== Homo sapiens SRP9 – Signal recognition particle 9 kDa protein (entries 1 to 270 of 1080) ==

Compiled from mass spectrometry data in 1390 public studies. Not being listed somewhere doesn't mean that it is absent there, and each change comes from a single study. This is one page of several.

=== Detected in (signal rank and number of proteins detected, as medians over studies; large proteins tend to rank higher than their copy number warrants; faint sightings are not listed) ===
- double-positive cells	no. 49 of 5800 (1 study)
- neurons	no. 50 of 5800 (1 study)
- Merkel cell carcinoma xenograft tumor (Homo sapiens with Mus musculus)	no. 78 of 11000 (1 study)
- telencephalic organoids	no. 58 of 5900 (1 study)
- mobilized peripheral blood CD34+ cells	no. 140 of 8300 (1 study)
- iPSC-derived dopaminergic neurons	no. 170 of 8800 (1 study)
- iPSC-derived midbrain progenitor cells	no. 160 of 6700 (1 study)
- leukemic stem/progenitor cells	no. 220 of 7800 (1 study)
- BE(2)-C cells	no. 190 of 5400 (2 studies, 140 to 230)
- NLF cells	no. 160 of 3600 (1 study)
- teratoma	no. 160 of 3400 (1 study)
- iPSC-derived midbrain dopaminergic neurons	no. 230 of 6800 (2 studies, 77 to 380)
- NBL-S cells	no. 190 of 3900 (1 study)
- Flp-In T-REx 293 cells	no. 280 of 8300 (1 study)
- 143B cells	no. 210 of 4500 (1 study)
- MD55A3 cells	no. 280 of 7700 (1 study)
- KM12SM cells	no. 270 of 6700 (1 study)
- IMR-32 cells	no. 190 of 3200 (1 study)
- HEK293 Flp-In cells	no. 310 of 8400 (1 study)
- kidney organoids	no. 220 of 3800 (2 studies, 130 to 300)
- Flp-In 293 cells	no. 300 of 7700 (1 study)
- KM12C cells	no. 290 of 6800 (1 study)
- colon organoids	no. 250 of 4800 (2 studies, 200 to 310)
- OV81.2 cells	no. 310 of 7200 (1 study)
- LS174T cells	no. 280 of 6000 (1 study)
- colon cancer cells	no. 290 of 6100 (1 study)
- B-ALL cells	no. 170 of 1800 (1 study)
- SH-SY5Y cells	no. 330 of 7100 (15 studies, middle half 190 to 440)
- OPM-2 cells	no. 360 of 8100 (1 study)
- mammary xenograft tumor (Homo sapiens with Mus musculus)	no. 370 of 8100 (1 study)
- stem cell-derived islets	no. 280 of 4700 (1 study)
- SK-MEL-147 cells	no. 380 of 8000 (1 study)
- IGROV1 cells	no. 320 of 5200 (1 study)
- diffuse intrinsic pontine glioma cells	no. 220 of 2600 (1 study)
- neural progenitor cells	no. 340 of 5700 (5 studies, 62 to 440)
- pluripotent stem cells	no. 340 of 5600 (1 study)
- frontal lobe	no. 250 of 3000 (1 study)
- SK-OV-3 cells	no. 290 of 3900 (5 studies, 160 to 980)
- PeTa cells	no. 280 of 3700 (1 study)
- T2 cells	no. 320 of 4700 (1 study)
- IMR-90 cells	no. 410 of 7500 (1 study)
- SK-N-BE(2)-C cells	no. 320 of 4700 (1 study)
- LPS141 cells	no. 390 of 6600 (1 study)
- CD4+ T cells	no. 340 of 5200 (4 studies, 270 to 490)
- Ewing sarcoma cells	no. 410 of 7300 (1 study)
- HMy2.C1R cells	no. 440 of 7700 (1 study)
- induced hepatocytes	no. 380 of 5900 (1 study)
- OV231 cells	no. 420 of 7200 (1 study)
- Huh7 cells	no. 420 of 6900 (13 studies, middle half 390 to 690)
- OVCAR-3 cells	no. 430 of 7300 (3 studies, 180 to 810)
- naive T cells	no. 370 of 5400 (1 study)
- aortic smooth muscle cells	no. 370 of 5300 (1 study)
- medulloblastoma	no. 460 of 7700 (2 studies, 300 to 620)
- KG-1a cells	no. 410 of 6000 (1 study)
- transplanted colon organoids	no. 360 of 4700 (1 study)
- EA.hy926 cells	no. 470 of 7900 (2 studies, 460 to 480)
- SK-MEL-2 cells	no. 430 of 6600 (1 study)
- WaGa cells (Homo sapiens with Merkel cell polyomavirus)	no. 340 of 4200 (1 study)
- neural stem cells	no. 490 of 8400 (2 studies, 400 to 580)
- HCC1937 cells	no. 340 of 4100 (1 study)
- hESC-derived organoids	no. 460 of 7200 (1 study)
- AML cells	no. 420 of 5800 (4 studies, 290 to 3400)
- SUP-T1 cells	no. 290 of 2700 (2 studies, 250 to 320)
- trophectoderm-like cells	no. 520 of 8600 (1 study)
- H9 embryonic stem cells	no. 380 of 4600 (1 study)
- SEM cells	no. 510 of 8100 (1 study)
- HAP1 cells	no. 470 of 7000 (12 studies, middle half 370 to 1700)
- VL-17A cells	no. 440 of 6100 (1 study)
- Jurkat cells	no. 430 of 5600 (19 studies, middle half 260 to 560)
- A375R cells	no. 430 of 5600 (1 study)
- KG-1 cells	no. 450 of 6000 (1 study)
- PC-3 cells	no. 480 of 6600 (8 studies, middle half 280 to 960)
- MM.1S cells	no. 450 of 5600 (8 studies, middle half 290 to 830)
- Hep3B2.1-7 cells	no. 490 of 6600 (1 study)
- A2780 cells	no. 470 of 6100 (4 studies, 270 to 1200)
- Ramos cells	no. 410 of 4500 (5 studies, 220 to 960)
- HD-MB03 cells	no. 400 of 4300 (2 studies, 340 to 470)
- brain organoids (Homo sapiens with Oropouche virus)	no. 450 of 5200 (1 study)
- prostate cancer cells	no. 420 of 4500 (4 studies, 380 to 850)
- PLB-985 cells	no. 480 of 5900 (1 study)
- KARPAS-45 cells	no. 360 of 3400 (1 study)
- iPSC-derived neuronal cells	no. 550 of 7600 (1 study)
- H1299 cells	no. 540 of 7300 (3 studies, 420 to 680)
- HPB-ALL cells	no. 360 of 3200 (1 study)
- induced pluripotent stem cells	no. 530 of 7000 (20 studies, middle half 360 to 1300)
- BLM cells	no. 570 of 7700 (1 study)
- CD34+ hematopoietic stem/progenitor cells	no. 540 of 7000 (1 study)
- DU145 cells	no. 510 of 6200 (2 studies, 250 to 770)
- MV4-11 cells	no. 520 of 6300 (6 studies, 370 to 940)
- OVSAHO cells	no. 460 of 5000 (1 study)
- chronic lymphocytic leukemia cells	no. 400 of 3800 (3 studies, 160 to 930)
- NCI-H1975 cells	no. 590 of 7900 (1 study)
- iPSC-derived neural stem cells (Homo sapiens with Zika virus)	no. 260 of 1500 (1 study)
- umbilical cord blood	no. 310 of 2200 (1 study)
- Huh7 cells (Homo sapiens with Poliovirus)	no. 280 of 1800 (1 study)
- SNU-387 cells	no. 530 of 6300 (2 studies, 500 to 560)
- SU-DIPGXIII cells	no. 340 of 2600 (1 study)
- RPMI-8226 cells	no. 470 of 4900 (3 studies, 320 to 740)
- iPSC-derived myoblasts	no. 510 of 5700 (1 study)
- HEK293A cells	no. 450 of 4400 (1 study)
- AGS cells	no. 490 of 5300 (3 studies, 450 to 730)
- LP-1 cells	no. 620 of 8100 (1 study)
- HMC3 cells	no. 610 of 8100 (2 studies, 270 to 960)
- PSN1 cells	no. 650 of 8900 (1 study)
- KM12 cells	no. 510 of 5500 (2 studies, 370 to 660)
- iPSC-derived neural stem cells	no. 270 of 1500 (1 study)
- A431 cells	no. 550 of 6200 (4 studies, 240 to 880)
- Ewing sarcoma xenograft tumors (Homo sapiens with Mus musculus)	no. 520 of 5600 (1 study)
- amniotic fluid cells	no. 360 of 2700 (1 study)
- patient-derived glioblastoma cells	no. 440 of 4100 (1 study)
- OCI-AML2 cells	no. 500 of 5200 (2 studies, 340 to 670)
- medulloblastoma tumor	no. 640 of 8300 (1 study)
- JHOC-5 cells	no. 580 of 6900 (2 studies, 490 to 670)
- iPSC-derived neural stem cells (Homo sapiens with Dengue virus)	no. 270 of 1500 (1 study)
- HMEC-1 cells	no. 410 of 3300 (1 study)
- DAOY cells	no. 540 of 5900 (2 studies, 480 to 610)
- colon goblet cells	no. 580 of 6800 (1 study)
- EOL-1 cells	no. 540 of 5900 (1 study)
- H441 cells	no. 620 of 7600 (3 studies, 560 to 680)
- endothelial colony forming cells	no. 650 of 8300 (1 study)
- HEL92.1.7 cells	no. 540 of 5800 (1 study)
- differentiated SH-SY5Y cells	no. 260 of 1300 (1 study)
- brain endothelial cells	no. 660 of 8500 (1 study)
- ovary	no. 430 of 3600 (2 studies, 270 to 590)
- MOLT-4 cells	no. 530 of 5600 (2 studies, 530 to 540)
- ES-2 cells	no. 500 of 4800 (1 study)
- AC16 cells (Homo sapiens with Severe acute respiratory syndrome coronavirus 2)	no. 470 of 4400 (1 study)
- adipose-derived stem cells	no. 400 of 3100 (1 study)
- lung microvascular endothelial cells	no. 490 of 4600 (1 study)
- mesangial cells	no. 590 of 6800 (1 study)
- HEL cells	no. 540 of 5500 (1 study)
- EBC-1 cells	no. 510 of 5000 (2 studies, 490 to 540)
- HEK293 cells	no. 540 of 5500 (52 studies, middle half 410 to 750)
- thymus	no. 410 of 3100 (1 study)
- ALL-SIL cells	no. 420 of 3300 (1 study)
- HSC-6 cells	no. 420 of 3200 (1 study)
- LUHMES cells	no. 510 of 4700 (2 studies, 380 to 640)
- SIG-M5 cells	no. 570 of 5800 (1 study)
- iPSC-derived cardiac cells	no. 620 of 6800 (1 study)
- CD3+ T cells	no. 420 of 3100 (1 study)
- NIH:OVCAR-3 cells	no. 530 of 4900 (1 study)
- MFM223 and MDA-MB-231 cells	no. 630 of 6900 (1 study)
- NCI-H2030 cells	no. 560 of 5600 (2 studies, 420 to 710)
- A549-ACE2 cells (Homo sapiens with Severe acute respiratory syndrome-related coronavirus)	no. 570 of 5700 (1 study)
- neural stem cell spheroids	no. 390 of 2600 (1 study)
- SD-1 cells	no. 580 of 5700 (1 study)
- CD4+CCR6+ T cells	no. 540 of 5000 (1 study)
- tumor	no. 600 of 6200 (1 study)
- brainstem organoids	no. 420 of 3000 (1 study)
- HSB-2 cells	no. 440 of 3300 (1 study)
- peripheral blood leukocytes	no. 490 of 4100 (1 study)
- SNU-C5 cells	no. 690 of 8000 (1 study)
- iPSC-derived podocytes	no. 450 of 3400 (1 study)
- iPSC-derived neurons	no. 640 of 6800 (6 studies, 130 to 1100)
- RD cells	no. 690 of 7700 (2 studies, 460 to 920)
- jejunal enteroids	no. 640 of 6700 (1 study)
- PEO1 cells	no. 620 of 6300 (1 study)
- OCI cells	no. 420 of 2900 (1 study)
- bone marrow leukemic blasts	no. 370 of 2200 (1 study)
- SNU-C5 cells (Homo sapiens with Escherichia coli)	no. 760 of 9100 (1 study)
- Panc-1 cells	no. 580 of 5300 (7 studies, 390 to 1200)
- KMS-34 cells	no. 540 of 4700 (1 study)
- K562 cells	no. 620 of 6000 (22 studies, middle half 360 to 1300)
- BT40 cells	no. 540 of 4600 (1 study)
- regulatory T cells	no. 440 of 3100 (1 study)
- lymphoma cell lines	no. 770 of 9100 (1 study)
- Huh7 cells (Homo sapiens with Zika virus)	no. 340 of 1800 (1 study)
- SK-N-SH cells	no. 460 of 3300 (1 study)
- AMO-1 cells	no. 510 of 3900 (2 studies, 460 to 560)
- LOUCY cells	no. 490 of 3600 (1 study)
- colorectal cancer organoids	no. 550 of 4600 (4 studies, 230 to 790)
- cardiac organoids	no. 590 of 5200 (2 studies, 560 to 620)
- T cells	no. 510 of 3900 (6 studies, 99 to 1400)
- H460 cells	no. 560 of 4800 (2 studies, 460 to 670)
- U-87 MG cells	no. 700 of 7400 (3 studies, 450 to 1100)
- Huh7 cells (Homo sapiens with Dengue virus)	no. 350 of 1800 (1 study)
- OCI-AML5 cells	no. 630 of 5900 (1 study)
- SK-N-SH cells (Homo sapiens with Severe acute respiratory syndrome coronavirus 2)	no. 560 of 4600 (1 study)
- HSMM-C3 cells	no. 540 of 4100 (1 study)
- induced neurons	no. 640 of 5900 (5 studies, 240 to 1600)
- A549-ACE2 cells	no. 630 of 5700 (3 studies, 550 to 2500)
- WM239A cells	no. 710 of 7200 (1 study)
- PL-21 cells	no. 640 of 5700 (1 study)
- intestinal organoid monolayers (Homo sapiens with microbial community)	no. 670 of 6300 (1 study)
- SK-N-BE(2) cells	no. 680 of 6600 (2 studies, 660 to 700)
- retina	no. 540 of 4100 (2 studies, 390 to 680)
- LNCaP cells	no. 660 of 6100 (6 studies, 240 to 1200)
- cerebral organoids	no. 620 of 5400 (9 studies, middle half 380 to 900)
- BJ-5ta cells	no. 680 of 6400 (1 study)
- BeWo b30 cells	no. 540 of 4000 (1 study)
- low-grade serous ovarian carcinoma cell lines	no. 630 of 5500 (1 study)
- T-ALL cells	no. 590 of 4800 (2 studies, 530 to 650)
- gastric cancer cell lines	no. 740 of 7500 (1 study)
- SW480 cells	no. 700 of 6700 (8 studies, middle half 340 to 1200)
- THP-1 cells	no. 600 of 5000 (16 studies, middle half 360 to 970)
- NCI-H660 cells	no. 840 of 9500 (1 study)
- liver endothelial cells	no. 790 of 8400 (1 study)
- NB4 cells	no. 600 of 4900 (2 studies, 570 to 640)
- Mono-Mac-6 cells	no. 670 of 6000 (1 study)
- ME-1 cells	no. 660 of 5800 (1 study)
- pancreatic cancer cells	no. 680 of 6300 (3 studies, 420 to 1500)
- memory T cells	no. 640 of 5500 (1 study)
- cholangiocytes	no. 750 of 7500 (1 study)
- endometrium	no. 550 of 4000 (1 study)
- DLD-1 cells	no. 570 of 4200 (8 studies, middle half 440 to 840)
- PANC-1 and stellate cell co-culture	no. 410 of 2200 (1 study)
- RH36 cells	no. 570 of 4300 (1 study)
- HepG2 cells	no. 670 of 5800 (21 studies, middle half 460 to 830)
- vertebra	no. 670 of 5700 (1 study)
- HT-29 cells	no. 760 of 7500 (5 studies, 340 to 1700)
- CCRF-CEM cells	no. 530 of 3600 (1 study)
- THP-1 cells (Homo sapiens with Semliki Forest virus)	no. 620 of 4900 (1 study)
- LGG275 astrocytoma cells	no. 650 of 5300 (1 study)
- SKOV3-IP1 cells	no. 710 of 6300 (1 study)
- embryonic stem cells	no. 750 of 7100 (6 studies, 210 to 1800)
- prostate tumor orthograft (Homo sapiens with Mus musculus)	no. 490 of 3000 (1 study)
- bone marrow plasma cells	no. 630 of 4900 (2 studies, 340 to 920)
- MIA PaCa-2 cells	no. 640 of 5100 (13 studies, middle half 570 to 840)
- conventional CD4+ T cells	no. 490 of 3000 (1 study)
- SKM-1 cells	no. 700 of 6000 (1 study)
- nasal epithelium ALI culture	no. 600 of 4300 (1 study)
- T47D cells	no. 600 of 4300 (8 studies, middle half 460 to 1300)
- fibroblasts	no. 690 of 5700 (6 studies, 310 to 1700)
- cardiac endothelial cells	no. 840 of 8400 (1 study)
- SK-BR-3 cells	no. 680 of 5600 (3 studies, 320 to 1500)
- Huh7 xenograft tumor (Homo sapiens with Mus musculus)	no. 610 of 4400 (1 study)
- MKL-1 cells (Homo sapiens with Merkel cell polyomavirus)	no. 580 of 3900 (1 study)
- lung endothelial cells	no. 850 of 8500 (1 study)
- T-REx-293 cells	no. 780 of 7100 (2 studies, 710 to 850)
- Panc 10.05 cells	no. 680 of 5500 (1 study)
- Burkitt lymphoma tumor	no. 650 of 4900 (1 study)
- kidney endothelial cells	no. 860 of 8500 (1 study)
- MDA-MB-415 cells	no. 590 of 4000 (1 study)
- pericytes (Homo sapiens with Severe acute respiratory syndrome coronavirus 2)	no. 750 of 6500 (1 study)
- KURAMOCHI cells	no. 670 of 5100 (1 study)
- SK-N-SH cells (Homo sapiens with Japanese encephalitis virus)	no. 530 of 3200 (1 study)
- HGEK-16 gingival keratinocytes (Homo sapiens with Aggregatibacter aphrophilus with Aggregatibacter actinomycetemcomitans)	no. 540 of 3300 (1 study)
- MEG-01 cells	no. 800 of 7300 (2 studies, 620 to 990)
- KGN cells	no. 600 of 4100 (3 studies, 550 to 1000)
- thyroid gland	no. 600 of 4000 (3 studies, 350 to 760)
- lentoid bodies	no. 880 of 8700 (1 study)
- H1792 cells	no. 510 of 2900 (1 study)
- A549-ACE2 cells (Homo sapiens with Severe acute respiratory syndrome coronavirus 2)	no. 720 of 5700 (3 studies, 600 to 2700)
- HGEK-16 gingival keratinocytes (Homo sapiens with Aggregatibacter aphrophilus)	no. 550 of 3300 (1 study)
- A375 cells	no. 730 of 5800 (15 studies, middle half 430 to 1200)
- QBI-293 cells	no. 810 of 7000 (1 study)
- HEK293T cells	no. 700 of 5300 (45 studies, middle half 510 to 1000)
- skin fibroblasts	no. 640 of 4400 (7 studies, 150 to 1600)
- iPSC-derived astrocytes (Homo sapiens with JC polyomavirus)	no. 840 of 7600 (1 study)
- 1321N1 cells	no. 1000 of 11000 (1 study)
- SK-N-SH cells (Homo sapiens with West Nile virus)	no. 550 of 3200 (1 study)
- HL-60 cells	no. 720 of 5400 (5 studies, 610 to 2400)
- ovarian tumor	no. 840 of 7300 (3 studies, 440 to 940)
- articular chondrocytes	no. 840 of 7200 (1 study)
- GAMG cells	no. 820 of 7000 (2 studies, 800 to 840)
- tumor pericytes	no. 740 of 5600 (1 study)
- SK-MEL-239 cells	no. 680 of 4700 (1 study)
- pericytes (Homo sapiens with Human immunodeficiency virus 1 with Severe acute respiratory syndrome coronavirus 2)	no. 800 of 6500 (1 study)
- head and neck squamous cell carcinoma tumor	no. 950 of 9200 (1 study)
- ascending colon	no. 470 of 2300 (1 study)
- PEER cells	no. 580 of 3400 (1 study)
- 1BR3-hTERT cells	no. 860 of 7400 (1 study)
- blood outgrowth endothelial cells	no. 910 of 8300 (1 study)
- liver metastasis	no. 840 of 7000 (1 study)
- intrahepatic cholangiocarcinoma cell lines	no. 520 of 2700 (1 study)
- NT2 cells	no. 790 of 6100 (2 studies, 410 to 1200)
- C1R cells	no. 480 of 2200 (1 study)
- P12-ICHIKAWA cells	no. 590 of 3300 (1 study)
- OVCAR-8 cells	no. 790 of 6000 (3 studies, 750 to 3400)
- HGEK-16 gingival keratinocytes (Homo sapiens with Aggregatibacter actinomycetemcomitans)	no. 590 of 3300 (1 study)